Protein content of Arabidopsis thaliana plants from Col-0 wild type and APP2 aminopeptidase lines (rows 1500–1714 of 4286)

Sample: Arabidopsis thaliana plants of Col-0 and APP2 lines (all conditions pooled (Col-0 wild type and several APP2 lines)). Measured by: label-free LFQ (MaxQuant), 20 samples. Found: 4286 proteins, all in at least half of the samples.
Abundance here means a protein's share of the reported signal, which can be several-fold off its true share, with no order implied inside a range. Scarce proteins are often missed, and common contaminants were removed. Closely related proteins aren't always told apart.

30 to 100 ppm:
Gene	Name
ACO4	1-aminocyclopropane-1-carboxylate oxidase 4
ACX1	Peroxisomal acyl-coenzyme A oxidase 1
ACX4	Acyl-coenzyme A oxidase 4, peroxisomal
ADK2	Adenosine kinase 2
AED1	Aspartyl protease AED1
AGP31	Non-classical arabinogalactan protein 31
AHASS1	Acetolactate synthase small subunit 1, chloroplastic
AK2	Aspartokinase 2, chloroplastic
AKR4C10	Aldo-keto reductase family 4 member C10
AOC1	Allene oxide cyclase 1, chloroplastic
APT1	Adenine phosphoribosyltransferase 1, chloroplastic
ARD3/ARD2	Acireductone dioxygenase 3
At1g01800	NAD(P)-binding Rossmann-fold superfamily protein
At1g02475	Polyketide cyclase/dehydrase and lipid transport superfamily protein
At1g02816	Uncharacterized protein
At1g04430	Probable methyltransferase PMT8
At1g05320	Uncharacterized protein At1g05320
At1g07700	Thioredoxin-like 4, chloroplastic
At1g12230	transaldolase
AT1G19920.1_neo1	
At1g21440	At1g21440
At1g21680	DPP6 N-terminal domain-like protein
At1g27090	(thale cress) hypothetical protein
At1g29040	50S ribosomal protein L34
At1g33600	Leucine-rich repeat (LRR) family protein
At1g54220	Dihydrolipoyllysine-residue acetyltransferase component 3 of pyruvate dehydrogenase complex, mitochondrial
At1g55160	WAS/WASL-interacting family protein
At1g60000	AT1G60000 protein
At1g65270	ER membrane protein complex subunit 10
At1g67350	At1g67350
At1g74260	Probable phosphoribosylformylglycinamidine synthase, chloroplastic/mitochondrial
At1g75460	ATP-dependent protease La (LON) domain protein
At1g78915	At1g78915
AT2G02500.2_neo1	
At2g14610	Pathogenesis-related protein 1
At2g23930	Probable small nuclear ribonucleoprotein G
At2g24420	AT2G24420 protein
At2g25830	Probable transcriptional regulatory protein At2g25830
At2g33845	Expressed protein
At2g35040	MGS-like domain-containing protein
At2g35830	AT2G35830 protein
At2g37470	Histone H2B.4
AT2G37970.1_neo1	haem-binding protein 2, cytosolic heme (tetrapyrrole) binding protein 2
At2g40600	Appr-1-p processing enzyme family protein
At2g41950	At2g41950/T6D20.26
At2g45990	Ribosomal RNA small subunit methyltransferase G
At3g02200	Eukaryotic translation initiation factor 3 subunit M
At3g02880	Probable inactive receptor kinase At3g02880
At3g03980	NADPH-dependent aldehyde reductase-like protein, chloroplastic
AT3G05000.1	
At3g12050	Uncharacterized protein At3g12050
At3g12800	Peroxisomal 2,4-dienoyl-CoA reductase [(3E)-enoyl-CoA-producing]
AT3G18890.1_neo1	
At3g19340	Aminopeptidase (DUF3754)
AT3G23570.3	
At3g44620	acid phosphatase
AT3G47800.1_neo1	
At3g49470	Nascent polypeptide-associated complex subunit alpha-like protein 2
AT3G56130	biotin/lipoyl attachment domain containing 1, BCCP-Like Protein 3
At3g62400/At2g47380	Cytochrome c oxidase subunit 5C-2
AT4G12320.1	cytochrome P450, family 706, subfamily A, polypeptide 6
At4g15545	Uncharacterized protein At4g15545
At4g17830	Acetylornithine deacetylase
AT4G22010.1_neo1	SKU5 similar 4
AT4G22690	cytochrome P450, family 706, subfamily A, polypeptide 1
At4g24780	Probable pectate lyase 18
At4g28400	Probable protein phosphatase 2C 58
At4g28706	PfkB-like carbohydrate kinase family protein
At4g29670	Thioredoxin-like 2-2, chloroplastic
AT4G39960.2_neo1	DNA J protein A5
At5g02940	Putative ion channel POLLUX-like 1
At5g03660	Uncharacterized protein
At5g03900	Uncharacterized protein At5g03900, chloroplastic
At5g11560	ER membrane protein complex subunit 1
AT5G17630.1_neo1	
At5g26710	Glutamate--tRNA ligase, cytoplasmic
At5g27390	PsbP C-terminal domain-containing protein
At5g27560	DUF1995 domain protein, putative (DUF1995)
AT5G38520	CHLOROPHYLL DEPHYTYLASE1
At5g42100	Glucan endo-1,3-beta-glucosidase 10
At5g53850	Probable bifunctional methylthioribulose-1-phosphate dehydratase/enolase-phosphatase E1
AT5G60160.1	M18 aspartyl aminopeptidase2
At5g61510	Probable quinone oxidoreductase
At5g62140	Uncharacterized protein At5g62140
AT5G62720.1_neo1	
At5g65840	Thioredoxin superfamily protein
BCCP1	Biotin carboxyl carrier protein of acetyl-CoA carboxylase 1, chloroplastic
BFRUCT3	Acid beta-fructofuranosidase 3, vacuolar
BG3	Probable glucan endo-1,3-beta-glucosidase BG3
BGAL6	Beta-galactosidase 6
BGLU40	Beta-glucosidase 40
BRO1	Vacuolar-sorting protein BRO1
BXL4	Beta-D-xylosidase 4
BXL6	Probable beta-D-xylosidase 6
CLPP2	ATP-dependent Clp protease proteolytic subunit 2, mitochondrial
COR47	Dehydrin COR47
CRT2	Calreticulin-2
CSD3	Superoxide dismutase [Cu-Zn] 3
CYP83B1	Cytochrome P450 83B1
CYSD2	Bifunctional L-3-cyanoalanine synthase/cysteine synthase D2
DCP5	Protein decapping 5
DJ1F	DJ-1 protein homolog F
DPE1	4-alpha-glucanotransferase DPE1, chloroplastic/amyloplastic
DRP2B	Dynamin-2B
DSP4	Phosphoglucan phosphatase DSP4, chloroplastic
DVR	Divinyl chlorophyllide a 8-vinyl-reductase, chloroplastic
EDD1	Glycine--tRNA ligase, chloroplastic/mitochondrial 2
EIF4A3	Eukaryotic initiation factor 4A-III homolog
EIF4E1	Eukaryotic translation initiation factor 4E-1
ENODL19	Early nodulin-like protein 19
FDC1	Ferredoxin C 1, chloroplastic
FTRA1	Ferredoxin-thioredoxin reductase subunit A1, chloroplastic
FTRA2	Ferredoxin-thioredoxin reductase subunit A2, chloroplastic
GAE6	UDP-glucuronate 4-epimerase 6
GAL1	Galactokinase
GAMMACAL1	Gamma carbonic anhydrase-like 1, mitochondrial
GGCT2;3	Gamma-glutamylcyclotransferase 2-3
GGT1	Glutathione hydrolase 1
GLN1-1	Glutamine synthetase cytosolic isozyme 1-1
GPX5	Probable glutathione peroxidase 5
GRXC2	Glutaredoxin-C2
GRXS14	Monothiol glutaredoxin-S14, chloroplastic
GRXS15	Monothiol glutaredoxin-S15, mitochondrial
HACL	2-hydroxyacyl-CoA lyase
HCF101	Fe-S cluster assembly factor HCF101, chloroplastic
HISN4	Imidazole glycerol phosphate synthase hisHF, chloroplastic
HLB1	Protein HLB1
HMGS	Hydroxymethylglutaryl-CoA synthase
HOP2	Hsp70-Hsp90 organizing protein 2
HP30-2	Chloroplastic import inner membrane translocase subunit HP30-2
IBI1	Aspartate--tRNA ligase 2, cytoplasmic
IGPS	Indole-3-glycerol phosphate synthase, chloroplastic
LECRK41	L-type lectin-domain containing receptor kinase IV.1
LHCA5	Photosystem I chlorophyll a/b-binding protein 5, chloroplastic
LHCB4.3	Chlorophyll a-b binding protein CP29.3, chloroplastic
LPA3	Protein LPA3
LRX4	Leucine-rich repeat extensin-like protein 4
LTA3	Dihydrolipoyllysine-residue acetyltransferase component 1 of pyruvate dehydrogenase complex, mitochondrial
MAM1	Methylthioalkylmalate synthase 1, chloroplastic
MENB	1,4-dihydroxy-2-naphthoyl-CoA synthase, peroxisomal
MLP43	MLP-like protein 43
MP3	Probable steroid-binding protein 3
MPPalpha2	Probable mitochondrial-processing peptidase subunit alpha-2, chloroplastic/mitochondrial
MSBP1	Membrane steroid-binding protein 1
MVD1	Diphosphomevalonate decarboxylase MVD1, peroxisomal
ndhJ	NAD(P)H-quinone oxidoreductase subunit J, chloroplastic
ndhK	NAD(P)H-quinone oxidoreductase subunit K, chloroplastic
NMT1	Glycylpeptide N-tetradecanoyltransferase 1
NSP1	Thiohydroximate-O-sulfate sulfur/sulfate-lyase (nitrile-forming) NSP1
NTR1	Thioredoxin reductase 1, mitochondrial
NUDT7	Nudix hydrolase 7
OEP37	Outer envelope pore protein 37, chloroplastic
OPR3	12-oxophytodienoate reductase 3
OST1B	Dolichyl-diphosphooligosaccharide--protein glycosyltransferase subunit 1B
OVA2	Isoleucine--tRNA ligase, chloroplastic/mitochondrial
OXP1	5-oxoprolinase 1
P5CSA	Delta-1-pyrroline-5-carboxylate synthase A
PAP12	Probable plastid-lipid-associated protein 12, chloroplastic
PATL4	Patellin-4
PBB1	Proteasome subunit beta type-7-A
PDK	[Pyruvate dehydrogenase (acetyl-transferring)] kinase, mitochondrial
PDX2	Probable pyridoxal 5'-phosphate synthase subunit PDX2
PHOT2	Phototropin-2
PIP1-1	Aquaporin PIP1-1
PIP2-2	Aquaporin PIP2-2
PIP2-6	Probable aquaporin PIP2-6
PLC2	Phosphoinositide phospholipase C 2
PLGG1	Plastidal glycolate/glycerate translocator 1, chloroplastic
PME44	Probable pectinesterase/pectinesterase inhibitor 44
PNSB5	Photosynthetic NDH subunit of subcomplex B 5, chloroplastic
PNSL2	Photosynthetic NDH subunit of lumenal location 2, chloroplastic
PPC3-1.2	Probable protein phosphatase 2C 20
PTC52	Protochlorophyllide-dependent translocon component 52, chloroplastic
PU1	Pullulanase 1, chloroplastic
PUMP1	Mitochondrial uncoupling protein 1
PUR2	Phosphoribosylamine--glycine ligase, chloroplastic
PXM16	Insulin-degrading enzyme-like 1, peroxisomal
PYL1	Abscisic acid receptor PYL1
PYRB	Aspartate carbamoyltransferase, chloroplastic
RABA4A	Ras-related protein RABA4a
RABB1B	Ras-related protein RABB1b
RABE1D	Ras-related protein RABE1d
RACK1B	Small ribosomal subunit protein RACK1y
RAD23D	Ubiquitin receptor RAD23d
RBP45B	Polyadenylate-binding protein RBP45B
RCE1	NEDD8-conjugating enzyme Ubc12
RNJ	Ribonuclease J
RPH1	Protein RESISTANCE TO PHYTOPHTHORA 1, chloroplastic
RPL18AC	Large ribosomal subunit protein eL20x
RPL5B	Large ribosomal subunit protein uL18y
RPN6	26S proteasome non-ATPase regulatory subunit 11 homolog
SCP2	Sterol carrier protein 2
SCPL24	Serine carboxypeptidase 24
SDH2-1	Succinate dehydrogenase [ubiquinone] iron-sulfur subunit 1, mitochondrial
SDH2-2	Succinate dehydrogenase [ubiquinone] iron-sulfur subunit 2, mitochondrial
SDH6	Succinate dehydrogenase subunit 6, mitochondrial
SDR1	(+)-neomenthol dehydrogenase
SOX	Sulfite oxidase
SPP	Stromal processing peptidase, chloroplastic
SQD1	UDP-sulfoquinovose synthase, chloroplastic
SQD2	Sulfoquinovosyl transferase SQD2
SRK2A	Serine/threonine-protein kinase SRK2A
SS1	Starch synthase 1, chloroplastic/amyloplastic
STR4A	Rhodanese-like domain-containing protein 4A, chloroplastic
SUFE1	SufE-like protein 1, chloroplastic/mitochondrial
SYP121	Syntaxin-121
TIC22	Protein TIC 22, chloroplastic
TIF3I1	Eukaryotic translation initiation factor 3 subunit I
TOC34	Translocase of chloroplast 34, chloroplastic
TOM40-1	Mitochondrial import receptor subunit TOM40-1
TRX2	Thioredoxin H2
UBC36	Ubiquitin-conjugating enzyme E2 36
UGD3	UDP-glucose 6-dehydrogenase 3
UGT71B1	UDP-glycosyltransferase 71B1
UGT74C1	UDP-glycosyltransferase 74C1